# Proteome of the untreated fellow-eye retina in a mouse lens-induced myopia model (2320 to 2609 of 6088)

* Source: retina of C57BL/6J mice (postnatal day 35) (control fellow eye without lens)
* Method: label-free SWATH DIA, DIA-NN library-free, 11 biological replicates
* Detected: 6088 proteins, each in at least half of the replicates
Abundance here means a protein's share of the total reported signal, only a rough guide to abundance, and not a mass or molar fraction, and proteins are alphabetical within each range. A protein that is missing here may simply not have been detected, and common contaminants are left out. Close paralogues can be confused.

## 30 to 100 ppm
Actin-binding LIM protein 2 (Ablim2); Acyl-CoA dehydrogenase family member 10 (Acad10); Golgi resident protein GCP60 (Acbd3); Acyl-coenzyme A thioesterase 9, mitochondrial (Acot9); ADP-dependent glucokinase (Adpgk); Afadin (Afdn); AFG1-like ATPase (Afg1l); Protein argonaute-1 (Ago1).
Agrin (Agrn); Delta-1-pyrroline-5-carboxylate synthase (Aldh18a1); Alpha-methylacyl-CoA racemase (Amacr); N-acetylglucosamine-6-phosphate deacetylase (Amdhd2); Anaphase-promoting complex subunit 5 (Anapc5); Anoctamin-2 (Ano2); Annexin A2 (Anxa2); Serine/threonine-protein kinase A-Raf (Araf).
Arfaptin-2 (Arfip2); Rho GTPase-activating protein 32 (Arhgap32); Rho GTPase-activating protein 44 (Arhgap44); AT-rich interactive domain-containing protein 1A (Arid1a); Arf-GAP with SH3 domain, ANK repeat and PH domain-containing protein 1 (Asap1); Arginyl-tRNA--protein transferase 1 (Ate1); Ubiquitin-like-conjugating enzyme ATG3 (Atg3); Sodium/potassium-transporting ATPase subunit alpha-4 (Atp1a4).
V-type proton ATPase subunit F (Atp6v1f); Phospholipid-transporting ATPase IB (Atp8a2); Bromodomain-containing protein 2 (Brd2); Serine/threonine-protein kinase BRSK2 (Brsk2); Transcription factor BTF3 (Btf3); C2 domain-containing protein 5 (C2cd5); Cell adhesion molecule 4 (Cadm4); Adenylyl cyclase-associated protein 2 (Cap2).
Catalase (Cat); PAT complex subunit CCDC47 (Ccdc47); Coiled-coil domain-containing protein 9 (Ccdc9); Cell division cycle protein 23 homolog (Cdc23); Protein CEBPZOS (Cebpzos); Cofilin-2 (Cfl2); Choline/ethanolamine kinase (Chkb); Charged multivesicular body protein 3 (Chmp3).
Charged multivesicular body protein 6 (Chmp6); CLIP-associating protein 1 (Clasp1); Polyribonucleotide 5'-hydroxyl-kinase Clp1 (Clp1); Lipid scramblase CLPTM1L (Clptm1l); Clusterin (Clu); 2',3'-cyclic-nucleotide 3'-phosphodiesterase (Cnp); Ciliary neurotrophic factor receptor subunit alpha (Cntfr); Cytochrome c oxidase assembly factor 7 (Coa7).
Conserved oligomeric Golgi complex subunit 3 (Cog3); COMM domain-containing protein 2 (Commd2); COP9 signalosome complex subunit 7b (Cops7b); Cytochrome c oxidase subunit 4 isoform 2, mitochondrial (Cox4i2); Copine-3 (Cpne3); Casein kinase I isoform gamma-3 (Csnk1g3); Cysteine and glycine-rich protein 1 (Csrp1); Cleavage stimulation factor subunit 1 (Cstf1).
Cleavage stimulation factor subunit 2 tau variant (Cstf2t); Cystathionine gamma-lyase (Cth); CWF19-like protein 1 (Cwf19l1); Cytohesin-1 (Cyth1); Death domain-associated protein 6 (Daxx); Serine/threonine-protein kinase DCLK2 (Dclk2); DCN1-like protein 1 (Dcun1d1); Protein DDI1 homolog 2 (Ddi2).
DnaJ homolog subfamily B member 1 (Dnajb1); D-aminoacyl-tRNA deacylase 1 (Dtd1); Dystrobrevin alpha (Dtna); Proteasome adapter and scaffold protein ECM29 (Ecpas); Enhancer of mRNA-decapping protein 4 (Edc4); EEF1A lysine methyltransferase 2 (Eef1akmt2); Etoposide-induced protein 2.4 (Ei24); Eukaryotic translation initiation factor 3 subunit G (Eif3g).
Eukaryotic translation initiation factor 4 gamma 3 (Eif4g3); EARP and GARP complex-interacting protein 1 (Eipr1); Protein phosphatase 1 regulatory subunit 29 (Elfn2); Elongator complex protein 3 (Elp3); Echinoderm microtubule-associated protein-like 1 (Eml1); Ena/VASP-like protein (Evl); Exocyst complex component 8 (Exoc8); Nuclease EXOG, mitochondrial (Exog).
Exosome complex component RRP4 (Exosc2); Exosome complex exonuclease RRP42 (Exosc7); Exostosin-like 2 (Extl2); FAS-associated factor 1 (Faf1); Protein FAM50A (Fam50a); Ferrochelatase, mitochondrial (Fech); Acidic fibroblast growth factor intracellular-binding protein (Fibp); FYVE and coiled-coil domain-containing protein 1 (Fyco1).
UAP56-interacting factor (Fyttd1); GTPase-activating protein and VPS9 domain-containing protein 1 (Gapvd1); Transcriptional repressor p66 alpha (Gatad2a); Transcriptional repressor p66-beta (Gatad2b); Glutamate--cysteine ligase catalytic subunit (Gclc); ADP-ribosylation factor-binding protein GGA1 (Gga1); GMP reductase 2 (Gmpr2); Glucosamine-6-phosphate deaminase 1 (Gnpda1).
GPI-anchor transamidase component GPAA1 (Gpaa1); G patch domain-containing protein 11 (Gpatch11); GRIP1-associated protein 1 (Gripap1); GrpE protein homolog 1, mitochondrial (Grpel1); Glycogen synthase kinase-3 alpha (Gsk3a); Glutathione S-transferase Mu 7 (Gstm7); Transcription initiation factor IIA subunit 1 (Gtf2a1); General transcription factor 3C polypeptide 2 (Gtf3c2).
General transcription factor 3C polypeptide 4 (Gtf3c4); Holocytochrome c-type synthase (Hccs); Adenosine 5'-monophosphoramidase HINT2 (Hint2); Protein Hook homolog 3 (Hook3); Hydroxysteroid dehydrogenase-like protein 2 (Hsdl2); Immunoglobulin superfamily member 11 (Igsf11); Immunoglobulin superfamily member 21 (Igsf21); Inositol polyphosphate-4-phosphatase type I A (Inpp4a).
Integrin alpha-V (Itgav); Integrin beta-1 (Itgb1); Intersectin-1 (Itsn1); ATP-sensitive inward rectifier potassium channel 14 (Kcnj14); Potassium voltage-gated channel subfamily V member 2 (Kcnv2); Lysine-specific histone demethylase 1A (Kdm1a); 3-ketodihydrosphingosine reductase (Kdsr); KIF-binding protein (Kifbp).
Kinesin light chain 2 (Klc2); Kinesin light chain 3 (Klc3); Kelch-like protein 36 (Klhl36); Laminin subunit gamma-1 (Lamc1); Ragulator complex protein LAMTOR3 (Lamtor3); La-related protein 7 (Larp7); Probable leucine--tRNA ligase, mitochondrial (Lars2); Delta(14)-sterol reductase LBR (Lbr).
Lysocardiolipin acyltransferase 1 (Lclat1); LLGL scribble cell polarity complex component 2 (Llgl2); Endoplasmic reticulum junction formation protein lunapark (Lnpk); Lipoma-preferred partner homolog (Lpp); Prolow-density lipoprotein receptor-related protein 1 (Lrp1); Protein LSM12 (Lsm12); U6 snRNA-associated Sm-like protein LSm3 (Lsm3); Ly-6/neurotoxin-like protein 1 (Lynx1).
Protein LZIC (Lzic); Alpha-mannosidase 2x (Man2a2); Mesencephalic astrocyte-derived neurotrophic factor (Manf); Myc-associated zinc finger protein (Maz); Methylcrotonoyl-CoA carboxylase beta chain, mitochondrial (Mccc2); LRP chaperone MESD (Mesd); Methionine aminopeptidase 1 (Metap1); MICOS complex subunit MIC13 (Micos13).
Methylmalonyl-CoA mutase, mitochondrial (Mmut); MOB kinase activator 1B (Mob1b/Mob1a); Mannosyl-oligosaccharide glucosidase (Mogs); Small ribosomal subunit protein uS15m (Mrps15); Small ribosomal subunit protein mS31 (Mrps31); DNA mismatch repair protein Msh2 (Msh2); Metaxin-1 (Mtx1); Unconventional myosin-Ib (Myo1b).
N-alpha-acetyltransferase 10 (Naa10); N-alpha-acetyltransferase 25, NatB auxiliary subunit (Naa25); Nuclear cap-binding protein subunit 3 (Ncbp3); Nuclear receptor coactivator 2 (Ncoa2); Cysteine desulfurase (Nfs1); Tumor necrosis factor receptor superfamily member 16 (Ngfr); Protein Niban 2 (Niban2); Nischarin (Nisch).
Nardilysin (Nrdc); Neuronal vesicle trafficking-associated protein 1 (Nsg1); Tudor-interacting repair regulator protein (Nudt16l1); ADP-sugar pyrophosphatase (Nudt5); Nuclear pore complex protein Nup155 (Nup155); Nucleoporin NUP35 (Nup35); Nuclear pore glycoprotein p62 (Nup62); Nuclear pore complex protein Nup98-Nup96 (Nup98).
ORM1-like protein 2 (Ormdl2); p21-activated protein kinase-interacting protein 1 (Pak1ip1); Serine/threonine-protein kinase PAK 3 (Pak3); Bifunctional 3'-phosphoadenosine 5'-phosphosulfate synthase 1 (Papss1); Progestin and adipoQ receptor family member 4 (Paqr4); Protein PBDC1 (Pbdc1); Protein polybromo-1 (Pbrm1); Phosphoenolpyruvate carboxykinase [GTP], mitochondrial (Pck2).
Prenylcysteine oxidase 1-like (Pcyox1l); Ethanolamine-phosphate cytidylyltransferase (Pcyt2); Programmed cell death protein 4 (Pdcd4); Sister chromatid cohesion protein PDS5 homolog A (Pds5a); Astrocytic phosphoprotein PEA-15 (Pea15); Peflin (Pef1); Polyhomeotic-like protein 2 (Phc2); Plakophilin-4 (Pkp4).
Pleckstrin homology domain-containing family A member 7 (Plekha7); Pleckstrin homology domain-containing family B member 1 (Plekhb1); Pyridoxine-5'-phosphate oxidase (Pnpo); GDP-fucose protein O-fucosyltransferase 2 (Pofut2); DNA-directed RNA polymerase II subunit RPB3 (Polr2c); Serum paraoxonase/arylesterase 2 (Pon2); Liprin-alpha-2 (Ppfia2); Neurabin-2 (Ppp1r9b).
U4/U6 small nuclear ribonucleoprotein Prp4 (Prpf4); Proteasome activator complex subunit 1 (Psme1); PSME3-interacting protein (Psme3ip1); Proteasome assembly chaperone 2 (Psmg2); Phosphatidylglycerophosphatase and protein-tyrosine phosphatase 1 (Ptpmt1); Receptor-type tyrosine-protein phosphatase alpha (Ptpra); Receptor-type tyrosine-protein phosphatase delta (Ptprd); Glycogen phosphorylase, liver form (Pygl).
Queuosine 5'-phosphate N-glycosylase/hydrolase (QNG1); Rab GTPase-activating protein 1 (Rabgap1); Geranylgeranyl transferase type-2 subunit alpha (Rabggta); RNA guanine-N7 methyltransferase activating subunit (Ramac); Probable arginine--tRNA ligase, mitochondrial (Rars2); RNA-binding protein 15 (Rbm15); RNA-binding protein 26 (Rbm26); RNA-binding protein 7 (Rbm7).
Retinol dehydrogenase 13 (Rdh13); Regulator of G-protein signaling 6 (Rgs6); Chaperone Ric-8B (Ric8b); E3 ubiquitin-protein ligase RNF114 (Rnf114); Retinitis pigmentosa 1-like 1 protein (Rp1l1); RNA polymerase II-associated protein 3 (Rpap3); Regulation of nuclear pre-mRNA domain-containing protein 1A (Rprd1a); Ras-related GTP-binding protein C (Rragc).
Retbindin (Rtbdn); RNA polymerase-associated protein RTF1 homolog (Rtf1); RUN domain-containing protein 3A (Rundc3a); RWD domain-containing protein 1 (Rwdd1); Deoxynucleoside triphosphate triphosphohydrolase SAMHD1 (Samhd1); Lysosome membrane protein 2 (Scarb2); SEC23-interacting protein (Sec23ip); Septin-9 (Septin9).
Serpin B6 (Serpinb6); Splicing factor 3A subunit 2 (Sf3a2); Vesicular acetylcholine transporter (Slc18a3); Excitatory amino acid transporter 5 (Slc1a7); Mitochondrial uncoupling protein 4 (Slc25a27); Solute carrier family 25 member 35 (Slc25a35); Proton-coupled zinc antiporter SLC30A9, mitochondrial (Slc30a9); Choline transporter-like protein 2 (Slc44a2).
Sodium bicarbonate cotransporter 3 (Slc4a7); SWI/SNF-related matrix-associated actin-dependent regulator of chromatin subfamily A member 4 (Smarca4); Survival motor neuron protein (Smn1); Single-strand selective monofunctional uracil DNA glycosylase (Smug1); Sorting nexin-5 (Snx5); Signal recognition particle receptor subunit beta (Srprb); Signal transducing adapter molecule 1 (Stam); StAR-related lipid transfer protein 9 (Stard9).
Signal transducer and activator of transcription 5B (Stat5b); Syntaxin-1A (Stx1a); Syntaxin-binding protein 6 (Stxbp6); Transgelin-2 (Tagln2); Tubulin-specific chaperone cofactor E-like protein (Tbcel); F-box-like/WD repeat-containing protein TBL1X (Tbl1x); Transducin beta-like protein 2 (Tbl2); TATA-box-binding protein (Tbp).
Treacle protein (Tcof1); Tectonin beta-propeller repeat-containing protein 1 (Tecpr1); Telomeric repeat-binding factor 2-interacting protein 1 (Terf2ip); Transcription factor AP-2-alpha (Tfap2a); THO complex subunit 6 homolog (Thoc6); Cytotoxic granule associated RNA binding protein TIA1 (Tia1); Mitochondrial import inner membrane translocase subunit Tim23 (Timm23); Mitochondrial import inner membrane translocase subunit Tim29 (Timm29).
Tight junction protein 1 (Tjp1); Tight junction protein 2 (Tjp2); Tubulin polymerization-promoting protein family member 3 (Tppp3); EKC/KEOPS complex subunit Tprkb (Tprkb); E3 ubiquitin-protein ligase TRIM9 (Trim9); Testis-specific Y-encoded-like protein 4 (Tspyl4); Tetratricopeptide repeat protein 39C (Ttc39c); Tubulin gamma-1 chain (Tubg1).
Tumor suppressor candidate 2 (Tusc2); Thioredoxin domain-containing protein 5 (Txndc5); Ubiquitin-conjugating enzyme E2 Z (Ube2z); Ubiquitin-protein ligase E3A (Ube3a); Ubiquitin-protein ligase E3C (Ube3c); UBX domain-containing protein 4 (Ubxn4); UBX domain-containing protein 7 (Ubxn7); E3 UFM1-protein ligase 1 (Ufl1).
E3 ubiquitin-protein ligase UHRF2 (Uhrf2); Ubiquinol-cytochrome c reductase complex assembly factor 1 (Uqcc1); Ubiquitin carboxyl-terminal hydrolase 12 (Usp12); Vacuolar ATPase assembly protein VMA22 (Vma22); Vacuolar protein sorting-associated protein 28 homolog (Vps28); Vacuolar protein sorting-associated protein 51 homolog (Vps51); Visual system homeobox 2 (Vsx2); WW domain-containing adapter protein with coiled-coil (Wac).
Actin nucleation-promoting factor WASL (Wasl); WD repeat-containing protein 13 (Wdr13); WD repeat-containing protein 18 (Wdr18); WD repeat domain phosphoinositide-interacting protein 2 (Wipi2); ATPase WRNIP1 (Wrnip1); WW domain-containing oxidoreductase (Wwox); Zinc finger C2HC domain-containing protein 1A (Zc2hc1a); Zinc finger CCCH domain-containing protein 11A (Zc3h11a).
Zinc finger MYM-type protein 2 (Zmym2); DBIRD complex subunit ZNF326 (Znf326).